Proteins in undepleted platelet-free human blood plasma (1 to 421 of 843)

EDTA blood from a healthy adult donor was spun twice at 2000 g to remove cells and most platelets, giving platelet-free plasma. This material was digested and analysed directly, without depleting abundant proteins or enriching scarce ones, by label-free data-independent acquisition on an Orbitrap Astral. It serves as the undepleted reference against which depletion and enrichment workflows for deeper plasma proteomics are judged.

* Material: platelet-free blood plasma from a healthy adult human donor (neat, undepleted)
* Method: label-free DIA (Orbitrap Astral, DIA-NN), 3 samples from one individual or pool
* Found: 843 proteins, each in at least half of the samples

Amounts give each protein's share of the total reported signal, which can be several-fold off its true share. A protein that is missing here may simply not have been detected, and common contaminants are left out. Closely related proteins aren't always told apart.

* ALB Albumin — 200000 ppm
* APOA1 Apolipoprotein A-I — 100000 ppm
* HP Haptoglobin — 52000 ppm
* IGLC3 Immunoglobulin lambda constant 3 — 48000 ppm
* SERPINA1 Alpha-1-antitrypsin — 43000 ppm
* FGA Fibrinogen alpha chain — 39000 ppm
* IGHA1 Immunoglobulin heavy constant alpha 1 — 33000 ppm
* FGG Fibrinogen gamma chain — 29000 ppm
* FGB Fibrinogen beta chain — 28000 ppm
* APOA2 Apolipoprotein A-II — 26000 ppm
* TF Serotransferrin — 23000 ppm
* IGHG1 Immunoglobulin heavy constant gamma 1 — 21000 ppm
* C3 Complement C3 — 18000 ppm
* A2M Alpha-2-macroglobulin — 16000 ppm
* IGLC7 Immunoglobulin lambda constant 7 — 14000 ppm
* HPX Hemopexin — 12000 ppm
* SERPINA3 Alpha-1-antichymotrypsin — 11000 ppm
* C4B Complement C4-B — 9900 ppm
* CP Ceruloplasmin — 9400 ppm
* ITIH2 Inter-alpha-trypsin inhibitor heavy chain H2 — 8200 ppm
* HBA1 Hemoglobin subunit alpha — 7300 ppm
* APOA4 Apolipoprotein A-IV — 7000 ppm
* IGLL5 Immunoglobulin lambda-like polypeptide 5 — 7000 ppm
* APOC3 Apolipoprotein C-III — 6900 ppm
* ITIH4 Inter-alpha-trypsin inhibitor heavy chain H4 — 6600 ppm
* AHSG Alpha-2-HS-glycoprotein — 6500 ppm
* CLU Clusterin — 6200 ppm
* KNG1 Kininogen-1 — 6200 ppm
* VTN Vitronectin — 5800 ppm
* SERPINC1 Antithrombin-III — 5700 ppm
* CFH Complement factor H — 5000 ppm
* ORM1 Alpha-1-acid glycoprotein 1 — 5000 ppm
* IGHG4 Immunoglobulin heavy constant gamma 4 — 4900 ppm
* APOB Apolipoprotein B-100 — 4900 ppm
* A1BG Alpha-1B-glycoprotein — 4900 ppm
* APOC1 Apolipoprotein C-I — 4600 ppm
* SERPING1 Plasma protease C1 inhibitor — 4200 ppm
* HBB Hemoglobin subunit beta — 4100 ppm
* SAA4 Serum amyloid A-4 protein — 3900 ppm
* ITIH1 Inter-alpha-trypsin inhibitor heavy chain H1 — 3900 ppm
* HRG Histidine-rich glycoprotein — 3900 ppm
* IGHG2 Immunoglobulin heavy constant gamma 2 — 3600 ppm
* GC Vitamin D-binding protein — 3400 ppm
* APOE Apolipoprotein E — 3400 ppm
* CFB Complement factor B — 3400 ppm
* APOC2 Apolipoprotein C-II — 3200 ppm
* IGKC Immunoglobulin kappa constant — 3200 ppm
* PLG Plasminogen — 2900 ppm
* IGHG3 Immunoglobulin heavy constant gamma 3 — 2800 ppm
* IGKV3D-20 Immunoglobulin kappa variable 3D-20 — 2700 ppm
* GSN Gelsolin — 2700 ppm
* IGHM Immunoglobulin heavy constant mu — 2600 ppm
* IGKV3D-11/IGKV3-11 Immunoglobulin kappa variable 3D-11 — 2600 ppm
* IGKV3-20 Immunoglobulin kappa variable 3-20 — 2500 ppm
* IGKV2-30 Immunoglobulin kappa variable 2-30 — 2500 ppm
* HPR Haptoglobin-related protein — 2500 ppm
* FN1 Fibronectin — 2400 ppm
* F2 Prothrombin — 2400 ppm
* TTR Transthyretin — 2300 ppm
* APOH Beta-2-glycoprotein 1 — 2300 ppm
* C1QC Complement C1q subcomponent subunit C — 2200 ppm
* C4BPA C4b-binding protein alpha chain — 2200 ppm
* SERPINF2 Alpha-2-antiplasmin — 2100 ppm
* IGLV3-9 Immunoglobulin lambda variable 3-9 — 2000 ppm
* C4A Complement C4-A — 2000 ppm
* SERPIND1 Heparin cofactor 2 — 1900 ppm
* IGHV3-15 Immunoglobulin heavy variable 3-15 — 1900 ppm
* C9 Complement component C9 — 1900 ppm
* PON1 Serum paraoxonase/arylesterase 1 — 1800 ppm
* RBP4 Retinol-binding protein 4 — 1700 ppm
* APOL1 Apolipoprotein L1 — 1500 ppm
* ORM2 Alpha-1-acid glycoprotein 2 — 1400 ppm
* IGLV2-11 Immunoglobulin lambda variable 2-11 — 1400 ppm
* AMBP Protein AMBP — 1300 ppm
* AGT Angiotensinogen — 1300 ppm
* FCN3 Ficolin-3 — 1300 ppm
* C1S Complement C1s subcomponent — 1300 ppm
* IGHV3-7 Immunoglobulin heavy variable 3-7 — 1300 ppm
* C1R Complement C1r subcomponent — 1200 ppm
* C5 Complement C5 — 1100 ppm
* PGLYRP2 N-acetylmuramoyl-L-alanine amidase — 1100 ppm
* C1QB Complement C1q subcomponent subunit B — 1100 ppm
* LRG1 Leucine-rich alpha-2-glycoprotein — 1100 ppm
* PROS1 Vitamin K-dependent protein S — 1000 ppm
* IGKV4-1 Immunoglobulin kappa variable 4-1 — 990 ppm
* IGKV1-5 Immunoglobulin kappa variable 1-5 — 980 ppm
* SERPINA6 Corticosteroid-binding globulin — 950 ppm
* IGKV2D-24 Probable non-functional immunoglobulin kappa variable 2D-24 — 930 ppm
* F12 Coagulation factor XII — 880 ppm
* ITIH3 Inter-alpha-trypsin inhibitor heavy chain H3 — 830 ppm
* C1RL Complement C1r subcomponent-like protein — 810 ppm
* SERPINF1 Pigment epithelium-derived factor — 760 ppm
* C8A Complement component C8 alpha chain — 720 ppm
* IGHV5-10-1 Immunoglobulin heavy variable 5-10-1 — 700 ppm
* IGHV3-33 Immunoglobulin heavy variable 3-33 — 700 ppm
* IGKV3D-15 Immunoglobulin kappa variable 3D-15 — 690 ppm
* IGHV6-1 Immunoglobulin heavy variable 6-1 — 670 ppm
* IGLV3-27 Immunoglobulin lambda variable 3-27 — 640 ppm
* IGLV3-10 Immunoglobulin lambda variable 3-10 — 610 ppm
* SERPINA4 Kallistatin — 600 ppm
* SAA1 Serum amyloid A-1 protein — 600 ppm
* CFI Complement factor I — 600 ppm
* IGLV7-46 Immunoglobulin lambda variable 7-46 — 580 ppm
* KLKB1 Plasma kallikrein — 570 ppm
* C8G Complement component C8 gamma chain — 570 ppm
* CPN2 Carboxypeptidase N subunit 2 — 560 ppm
* JCHAIN Immunoglobulin J chain — 560 ppm
* GPX3 Glutathione peroxidase 3 — 500 ppm
* AFM Afamin — 490 ppm
* C1QA Complement C1q subcomponent subunit A — 470 ppm
* LUM Lumican — 470 ppm
* IGKV1-27 Immunoglobulin kappa variable 1-27 — 450 ppm
* IGHV3-74 Immunoglobulin heavy variable 3-74 — 440 ppm
* F9 Coagulation factor IX — 430 ppm
* C6 Complement component C6 — 430 ppm
* IGHV4-39 Immunoglobulin heavy variable 4-39 — 410 ppm
* C8B Complement component C8 beta chain — 410 ppm
* HABP2 Factor VII-activating protease — 410 ppm
* IGHV3-49 Immunoglobulin heavy variable 3-49 — 410 ppm
* C7 Complement component C7 — 400 ppm
* C2 Complement C2 — 390 ppm
* IGHA2 Immunoglobulin heavy constant alpha 2 — 370 ppm
* CPN1 Carboxypeptidase N catalytic chain — 360 ppm
* IGLV8-61 Immunoglobulin lambda variable 8-61 — 360 ppm
* F10 Coagulation factor X — 350 ppm
* IGFALS Insulin-like growth factor-binding protein complex acid labile subunit — 350 ppm
* APOM Apolipoprotein M — 340 ppm
* LPA Apolipoprotein(a) — 320 ppm
* CPB2 Carboxypeptidase B2 — 310 ppm
* IGKV2-29 Immunoglobulin kappa variable 2-29 — 310 ppm
* SERPINA7 Thyroxine-binding globulin — 290 ppm
* IGHV4-28 Immunoglobulin heavy variable 4-28 — 280 ppm
* SAA2 Serum amyloid A-2 protein — 280 ppm
* IGLV1-51 Immunoglobulin lambda variable 1-51 — 280 ppm
* SELENOP Selenoprotein P — 280 ppm
* F13B Coagulation factor XIII B chain — 270 ppm
* GPLD1 Phosphatidylinositol-glycan-specific phospholipase D — 270 ppm
* CFHR4 Complement factor H-related protein 4 — 250 ppm
* A0A0G2JRQ6 Ig-like domain-containing protein — 240 ppm
* IGLV1-44 Immunoglobulin lambda variable 1-44 — 240 ppm
* FBLN1 Fibulin-1 — 230 ppm
* APCS Serum amyloid P-component — 230 ppm
* IGLV2-14 Immunoglobulin lambda variable 2-14 — 220 ppm
* ATRN Attractin — 220 ppm
* IGLV2-23 Immunoglobulin lambda variable 2-23 — 220 ppm
* CNDP1 Beta-Ala-His dipeptidase — 200 ppm
* F5 Coagulation factor V — 200 ppm
* PRG4 Proteoglycan 4 — 200 ppm
* ECM1 Extracellular matrix protein 1 — 190 ppm
* APOF Apolipoprotein F — 190 ppm
* F13A1 Coagulation factor XIII A chain — 190 ppm
* IGLV2-8 Immunoglobulin lambda variable 2-8 — 190 ppm
* BTD Biotinidase — 180 ppm
* CFD Complement factor D — 180 ppm
* CA1 Carbonic anhydrase 1 — 180 ppm
* FCN2 Ficolin-2 — 170 ppm
* SERPINA5 Plasma serine protease inhibitor — 160 ppm
* CD5L CD5 antigen-like — 160 ppm
* SERPINA10 Protein Z-dependent protease inhibitor — 160 ppm
* LCAT Phosphatidylcholine-sterol acyltransferase — 160 ppm
* PPBP Platelet basic protein — 160 ppm
* FETUB Fetuin-B — 160 ppm
* PROC Vitamin K-dependent protein C — 150 ppm
* FCGR3B Low affinity immunoglobulin gamma Fc region receptor III-B — 150 ppm
* LGALS3BP Galectin-3-binding protein — 150 ppm
* BCHE Cholinesterase — 150 ppm
* APOC4 Apolipoprotein C-IV — 140 ppm
* C4BPB C4b-binding protein beta chain — 140 ppm
* CD44 CD44 antigen — 130 ppm
* IGKJ1 Immunoglobulin kappa joining 1 — 130 ppm
* F11 Coagulation factor XI — 130 ppm
* LBP Lipopolysaccharide-binding protein — 130 ppm
* IGKV1-17 Immunoglobulin kappa variable 1-17 — 130 ppm
* MASP1 Mannan-binding lectin serine protease 1 — 130 ppm
* IGFBP3 Insulin-like growth factor-binding protein 3 — 120 ppm
* VWF von Willebrand factor — 120 ppm
* CFHR2 Complement factor H-related protein 2 — 120 ppm
* TGFBI Transforming growth factor-beta-induced protein ig-h3 — 120 ppm
* IGKV1-39/IGKV1D-39 Immunoglobulin kappa variable 1-39 — 110 ppm
* IGKV1-16 Immunoglobulin kappa variable 1-16 — 110 ppm
* PROZ Vitamin K-dependent protein Z — 110 ppm
* IGLV2-18 Immunoglobulin lambda variable 2-18 — 110 ppm
* B2M Beta-2-microglobulin — 110 ppm
* SHBG Sex hormone-binding globulin — 110 ppm
* IGKV6-21 Immunoglobulin kappa variable 6-21 — 110 ppm
* A0AAG2TVE0 Ig-like domain-containing protein — 100 ppm
* CLEC3B Tetranectin — 100 ppm
* MASP2 Mannan-binding lectin serine protease 2 — 100 ppm
* IGHD Immunoglobulin heavy constant delta — 97 ppm
* IGKJ3 Immunoglobulin kappa joining 3 — 92 ppm
* SELL L-selectin — 92 ppm
* ADIPOQ Adiponectin — 91 ppm
* PLTP Phospholipid transfer protein — 90 ppm
* HGFAC Hepatocyte growth factor activator serine protease — 90 ppm
* HBD Hemoglobin subunit delta — 89 ppm
* PRDX2 Peroxiredoxin-2 — 88 ppm
* PON3 Serum paraoxonase/lactonase 3 — 88 ppm
* COMP Cartilage oligomeric matrix protein — 87 ppm
* PI16 Peptidase inhibitor 16 — 86 ppm
* ACTB Actin, cytoplasmic 1 — 82 ppm
* CDH5 Cadherin-5 — 80 ppm
* QSOX1 Sulfhydryl oxidase 1 — 78 ppm
* IGKV1D-16 Immunoglobulin kappa variable 1D-16 — 76 ppm
* IGHV3-38 Probable non-functional immunoglobulin heavy variable 3-38 — 76 ppm
* SPP2 Secreted phosphoprotein 24 — 76 ppm
* IGLV1-40 Immunoglobulin lambda variable 1-40 — 75 ppm
* IGHV4-30-2 Immunoglobulin heavy variable 4-30-2 — 74 ppm
* IGHV2-26 Immunoglobulin heavy variable 2-26 — 74 ppm
* IGHV3-38-3 Probable non-functional immunoglobulin heavy variable 3-38-3 — 72 ppm
* CETP Cholesteryl ester transfer protein — 71 ppm
* IGHV5-51 Immunoglobulin heavy variable 5-51 — 71 ppm
* MBL2 Mannose-binding protein C — 71 ppm
* IGLL1 Immunoglobulin lambda-like polypeptide 1 — 66 ppm
* CD14 Monocyte differentiation antigen CD14 — 64 ppm
* PVR Poliovirus receptor — 63 ppm
* IGHV4-4 Immunoglobulin heavy variable 4-4 — 63 ppm
* IGHV1-18 Immunoglobulin heavy variable 1-18 — 62 ppm
* IGHV3-64D Immunoglobulin heavy variable 3-64D — 62 ppm
* IGHV2-5 Immunoglobulin heavy variable 2-5 — 60 ppm
* ACY1 Aminoacylase-1 — 54 ppm
* ABCA1 Phospholipid-transporting ATPase ABCA1 — 54 ppm, detected in 2 of 3
* EFEMP1 EGF-containing fibulin-like extracellular matrix protein 1 — 53 ppm
* IGHV1-2 Immunoglobulin heavy variable 1-2 — 53 ppm
* HLA-A HLA class I histocompatibility antigen, A alpha chain — 53 ppm
* CST3 Cystatin-C — 51 ppm
* IGKV1-8 Immunoglobulin kappa variable 1-8 — 50 ppm
* CFHR5 Complement factor H-related protein 5 — 49 ppm
* A0AAG2SXZ4 Ig-like domain-containing protein — 47 ppm
* COLEC11 Collectin-11 — 47 ppm
* CRTAC1 Cartilage acidic protein 1 — 47 ppm
* PCYOX1 Prenylcysteine oxidase 1 — 46 ppm
* APOD Apolipoprotein D — 45 ppm
* CRP C-reactive protein — 43 ppm
* IGKV1-12/IGKV1D-12 Immunoglobulin kappa variable 1-12 — 43 ppm
* IGLV9-49 Immunoglobulin lambda variable 9-49 — 43 ppm
* MST1 Hepatocyte growth factor-like protein — 42 ppm
* ACE Angiotensin-converting enzyme — 41 ppm
* APMAP Adipocyte plasma membrane-associated protein — 40 ppm
* PZP Pregnancy zone protein — 39 ppm
* IGHV2-70D Immunoglobulin heavy variable 2-70D — 38 ppm
* TFRC Transferrin receptor protein 1 — 37 ppm
* SPTBN1 Spectrin beta chain, non-erythrocytic 1 — 36 ppm, detected in 2 of 3
* VASN Vasorin — 34 ppm
* IGLV4-69 Immunoglobulin lambda variable 4-69 — 33 ppm
* IGHV4-34 Immunoglobulin heavy variable 4-34 — 33 ppm
* IGHV3-35 Probable non-functional immunoglobulin heavy variable 3-35 — 33 ppm
* ICAM2 Intercellular adhesion molecule 2 — 33 ppm
* PTGDS Prostaglandin-H2 D-isomerase — 32 ppm
* GGH Gamma-glutamyl hydrolase — 32 ppm
* HSPA5 Endoplasmic reticulum chaperone BiP — 32 ppm
* GP5 Platelet glycoprotein V — 31 ppm
* IGFBP2 Insulin-like growth factor-binding protein 2 — 31 ppm
* HEG1 Protein HEG homolog 1 — 31 ppm
* TNXB Tenascin-X — 30 ppm
* GP1BA Platelet glycoprotein Ib alpha chain — 28 ppm
* IGLV7-43 Immunoglobulin lambda variable 7-43 — 28 ppm
* LCP1 Plastin-2 — 28 ppm
* IGHV1-69 Immunoglobulin heavy variable 1-69 — 28 ppm
* IL1R2 Interleukin-1 receptor type 2 — 28 ppm
* MMRN2 Multimerin-2 — 28 ppm
* AZGP1 Zinc-alpha-2-glycoprotein — 28 ppm
* LDHB L-lactate dehydrogenase B chain — 28 ppm
* FCGR3A Low affinity immunoglobulin gamma Fc region receptor III-A — 27 ppm
* PF4V1 Platelet factor 4 variant — 27 ppm
* CA2 Carbonic anhydrase 2 — 26 ppm
* IGFBP5 Insulin-like growth factor-binding protein 5 — 25 ppm
* FCGBP IgGFc-binding protein — 25 ppm
* A0A0J9YY99 Ig-like domain-containing protein — 25 ppm
* CDH13 Cadherin-13 — 25 ppm
* MGP Matrix Gla protein — 25 ppm
* BLVRB Flavin reductase (NADPH) — 24 ppm
* SPARCL1 SPARC-like protein 1 — 24 ppm
* THBS1 Thrombospondin-1 — 24 ppm
* ANG Angiogenin — 23 ppm
* F7 Coagulation factor VII — 23 ppm
* VNN1 Pantetheinase — 23 ppm
* LYVE1 Lymphatic vessel endothelial hyaluronic acid receptor 1 — 22 ppm
* RNASE4 Ribonuclease 4 — 22 ppm
* TKT Transketolase — 22 ppm
* PLA2G7 Platelet-activating factor acetylhydrolase — 22 ppm
* PLXDC2 Plexin domain-containing protein 2 — 21 ppm
* ADAMTS13 A disintegrin and metalloproteinase with thrombospondin motifs 13 — 21 ppm
* DBH Dopamine beta-hydroxylase — 21 ppm
* CTBS Di-N-acetylchitobiase — 21 ppm
* MAN1A1 Mannosyl-oligosaccharide 1,2-alpha-mannosidase IA — 20 ppm
* FGL1 Fibrinogen-like protein 1 — 20 ppm
* CHL1 Neural cell adhesion molecule L1-like protein — 19 ppm
* COLEC10 Collectin-10 — 19 ppm
* MCAM Cell surface glycoprotein MUC18 — 19 ppm
* IGLV5-39 Immunoglobulin lambda variable 5-39 — 19 ppm
* CRISP3 Cysteine-rich secretory protein 3 — 19 ppm
* NEO1 Neogenin — 18 ppm
* ALDOB Fructose-bisphosphate aldolase B — 18 ppm
* IGHV1-46 Immunoglobulin heavy variable 1-46 — 18 ppm
* IGLV4-60 Immunoglobulin lambda variable 4-60 — 17 ppm
* PROCR Endothelial protein C receptor — 17 ppm
* THBS4 Thrombospondin-4 — 17 ppm
* PCOLCE Procollagen C-endopeptidase enhancer 1 — 17 ppm
* NCAM1 Neural cell adhesion molecule 1 — 17 ppm
* MMP2 72 kDa type IV collagenase — 17 ppm
* IGHV3-72 Immunoglobulin heavy variable 3-72 — 17 ppm
* LAMP2 Lysosome-associated membrane glycoprotein 2 — 16 ppm
* LYZ Lysozyme C — 15 ppm
* PIGR Polymeric immunoglobulin receptor — 15 ppm
* IL1RAP Interleukin-1 receptor accessory protein — 15 ppm
* IGKJ5 Immunoglobulin kappa joining 5 — 15 ppm
* IGHV1-24 Immunoglobulin heavy variable 1-24 — 15 ppm
* VCAM1 Vascular cell adhesion protein 1 — 15 ppm
* HSP90B1 Endoplasmin — 15 ppm
* IHH Indian hedgehog protein — 15 ppm
* IGFBP6 Insulin-like growth factor-binding protein 6 — 14 ppm
* SOD3 Extracellular superoxide dismutase [Cu-Zn] — 14 ppm
* PEPD Xaa-Pro dipeptidase — 14 ppm
* S100A6 Protein S100-A6 — 14 ppm
* IGFBP4 Insulin-like growth factor-binding protein 4 — 14 ppm
* C3orf85 Uncharacterized protein C3orf85 — 14 ppm
* CAT Catalase — 14 ppm
* ANPEP Aminopeptidase N — 13 ppm
* MRC1 Macrophage mannose receptor 1 — 13 ppm
* CAMP Cathelicidin antimicrobial peptide — 13 ppm
* ANTXR2 Anthrax toxin receptor 2 — 13 ppm
* COL6A3 Collagen alpha-3(VI) chain — 13 ppm
* FBLN5 Fibulin-5 — 13 ppm
* LSAMP Limbic system-associated membrane protein — 13 ppm
* MENT Protein MENT — 13 ppm
* SLC4A1 Band 3 anion transport protein — 13 ppm
* COL18A1 Collagen alpha-1(XVIII) chain — 13 ppm
* PRG2 Bone marrow proteoglycan — 12 ppm
* DPT Dermatopontin — 12 ppm
* ICOSLG ICOS ligand — 12 ppm
* PTPRJ Receptor-type tyrosine-protein phosphatase eta — 12 ppm
* IL6ST Interleukin-6 receptor subunit beta — 12 ppm
* IGF2 Insulin-like growth factor 2 — 12 ppm
* ABI3BP Target of Nesh-SH3 — 12 ppm
* IGKV2-24 Immunoglobulin kappa variable 2-24 — 12 ppm
* CFP Properdin — 11 ppm
* PCSK9 Proprotein convertase subtilisin/kexin type 9 — 11 ppm
* OLFM1 Noelin — 11 ppm
* LDHA L-lactate dehydrogenase A chain — 11 ppm
* OAF Out at first protein homolog — 11 ppm
* YWHAE 14-3-3 protein epsilon — 11 ppm
* PRAP1 Proline-rich acidic protein 1 — 11 ppm
* HSP90AA1 Heat shock protein HSP 90-alpha — 11 ppm
* FCGR2A Low affinity immunoglobulin gamma Fc region receptor II-a — 10 ppm
* KIAA1958 Uncharacterized protein KIAA1958 — 10 ppm
* HSPG2 Basement membrane-specific heparan sulfate proteoglycan core protein — 10 ppm
* CDH1 Cadherin-1 — 10 ppm
* SET Protein SET — 10 ppm
* CSF1R Macrophage colony-stimulating factor 1 receptor — 10 ppm
* IGLV1-36 Immunoglobulin lambda variable 1-36 — 10 ppm
* TFPI Tissue factor pathway inhibitor — 10 ppm
* ANGPTL6 Angiopoietin-related protein 6 — 9.9 ppm
* NRP1 Neuropilin-1 — 9.8 ppm
* ADAMTSL4 ADAMTS-like protein 4 — 9.7 ppm
* GAPDH Glyceraldehyde-3-phosphate dehydrogenase — 9.7 ppm
* PODXL Podocalyxin — 9.5 ppm
* IGKV1D-13/IGKV1-13 Immunoglobulin kappa variable 1D-13 — 9.4 ppm
* PTPRG Receptor-type tyrosine-protein phosphatase gamma — 9.4 ppm
* ICAM1 Intercellular adhesion molecule 1 — 9.4 ppm
* SERPINA11 Serpin A11 — 9.2 ppm
* ALDOA Fructose-bisphosphate aldolase A — 9.1 ppm
* CFHR3 Complement factor H-related protein 3 — 9.1 ppm
* RARRES2 Retinoic acid receptor responder protein 2 — 8.9 ppm
* MYH9 Myosin-9 — 8.7 ppm
* GOLM1 Golgi membrane protein 1 — 8.5 ppm
* DPP4 Dipeptidyl peptidase 4 — 8.3 ppm
* IGLV3-19 Immunoglobulin lambda variable 3-19 — 8.3 ppm
* CD99 CD99 antigen — 8.2 ppm
* NID1 Nidogen-1 — 8.2 ppm
* GNPTG N-acetylglucosamine-1-phosphotransferase subunit gamma — 8.2 ppm
* KIT Mast/stem cell growth factor receptor Kit — 8.1 ppm
* FGFR1 Fibroblast growth factor receptor 1 — 7.9 ppm
* CD93 Complement component C1q receptor — 7.7 ppm
* DSG2 Desmoglein-2 — 7.6 ppm
* HYAL1 Hyaluronidase-1 — 7.6 ppm
* CNTN1 Contactin-1 — 7.5 ppm
* EXTL2 Exostosin-like 2 — 7.4 ppm
* UMOD Uromodulin — 7.4 ppm
* IGHV1-8 Immunoglobulin heavy variable 1-8 — 7.4 ppm
* ANGPTL3 Angiopoietin-related protein 3 — 7.3 ppm
* P4HB Protein disulfide-isomerase — 7.3 ppm
* IGHV3-73 Immunoglobulin heavy variable 3-73 — 7.3 ppm
* ITGB1 Integrin beta-1 — 7.3 ppm
* LCN2 Neutrophil gelatinase-associated lipocalin — 7.2 ppm
* CALR Calreticulin — 7.1 ppm
* SPTB Spectrin beta chain, erythrocytic — 7.1 ppm
* MAN2A1 Alpha-mannosidase 2 — 7 ppm
* LAMP1 Lysosome-associated membrane glycoprotein 1 — 7 ppm
* ALCAM CD166 antigen — 7 ppm
* H6PD GDH/6PGL endoplasmic bifunctional protein — 7 ppm
* OIT3 Oncoprotein-induced transcript 3 protein — 6.9 ppm
* MMRN1 Multimerin-1 — 6.8 ppm
* ENPP2 Autotaxin — 6.7 ppm
* LTF Lactotransferrin — 6.7 ppm
* ADGRF5 Adhesion G protein-coupled receptor F5 — 6.6 ppm
* SPTA1 Spectrin alpha chain, erythrocytic 1 — 6.6 ppm
* IGF1 Insulin-like growth factor 1 — 6.5 ppm
* S100A9 Protein S100-A9 — 6.4 ppm
* GLIPR2 Golgi-associated plant pathogenesis-related protein 1 — 6.4 ppm
* B3GNT2 N-acetyllactosaminide beta-1,3-N-acetylglucosaminyltransferase 2 — 6.3 ppm
* MINPP1 Multiple inositol polyphosphate phosphatase 1 — 6.2 ppm
* LRP1 Prolow-density lipoprotein receptor-related protein 1 — 6.1 ppm
* ADA2 Adenosine deaminase 2 — 6 ppm
* ITLN1 Intelectin-1 — 6 ppm
* S100A4 Protein S100-A4 — 6 ppm
* CTSB Cathepsin B — 5.9 ppm
* CTSZ Cathepsin Z — 5.9 ppm
* PRDX6 Peroxiredoxin-6 — 5.9 ppm
* FAH Fumarylacetoacetase — 5.8 ppm
* S100A8 Protein S100-A8 — 5.8 ppm
* IGLV5-48 Probable non-functional immunoglobulin lambda variable 5-48 — 5.8 ppm
* APOA5 Apolipoprotein A-V — 5.8 ppm
* PPIA Peptidyl-prolyl cis-trans isomerase A — 5.8 ppm
* IGFBP1 Insulin-like growth factor-binding protein 1 — 5.7 ppm
* ASPN Asporin — 5.6 ppm, detected in 2 of 3
* CR2 Complement receptor type 2 — 5.6 ppm
* PCDH12 Protocadherin-12 — 5.5 ppm
* ALAD Delta-aminolevulinic acid dehydratase — 5.5 ppm
* CALM1/CALM2/CALM3 Calmodulin-1 — 5.5 ppm
* LMAN2 Vesicular integral-membrane protein VIP36 — 5.4 ppm
* EMCN Endomucin — 5.3 ppm

The values are each protein's percentage share of the total measured signal, not absolute concentrations. The list is led by the classical high-abundance plasma proteins: albumin, apolipoproteins A-I and A-II, haptoglobin, alpha-1-antitrypsin, the three fibrinogen chains, transferrin, complement C3 and immunoglobulin constant regions. Fibrinogen is expected because EDTA plasma, unlike serum, keeps its clotting factors. Hemoglobin alpha and beta chains are also detected, pointing to a small amount of red cell material. All values come from one donor, so individual-specific features such as particular immunoglobulin variable regions may not generalise.